Dehydrogenase (PA0943), Pseudomonas aeruginosa

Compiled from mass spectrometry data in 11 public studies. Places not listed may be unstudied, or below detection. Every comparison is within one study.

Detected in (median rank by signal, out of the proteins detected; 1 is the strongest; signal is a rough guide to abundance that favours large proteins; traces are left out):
• cultured cells (Pseudomonas aeruginosa with Pseudomonas phage WCHPA-P1) — no. 250 of 3400 (1 study)
• cultured cells (Pseudomonas aeruginosa with Pseudomonas phage phiKZ) — no. 430 of 3000 (2 studies, 330 to 530)
• cultured cells — no. 550 of 3100 (8 studies, middle half 390 to 790)
• intracellular in epithelial cells (Pseudomonas aeruginosa with Homo sapiens) — no. 1400 of 4200 (1 study)

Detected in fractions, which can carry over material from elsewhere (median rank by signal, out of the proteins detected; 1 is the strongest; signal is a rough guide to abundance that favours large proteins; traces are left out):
• cultured cells, soluble fraction — no. 340 of 2200 (1 study)

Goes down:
• Pseudomonas aeruginosa clinical isolate LESB58 grown in cation-adjusted Mueller-Hinton broth; aztreonam (4 h) vs untreated 4 h control: 16x (n=4)
• Pseudomonas aeruginosa clinical isolate LESB58 grown in cation-adjusted Mueller-Hinton broth; carbenicillin (4 h) vs untreated 4 h control: 2.4x (n=4)
• Pseudomonas aeruginosa clinical isolate LESB58 grown in cation-adjusted Mueller-Hinton broth; piperacillin (4 h) vs untreated 4 h control: 6x (n=4)
• Pseudomonas aeruginosa clinical isolate LESlike1 grown in cation-adjusted Mueller-Hinton broth; carbenicillin (4 h) vs untreated 4 h control: 2.8x (n=4)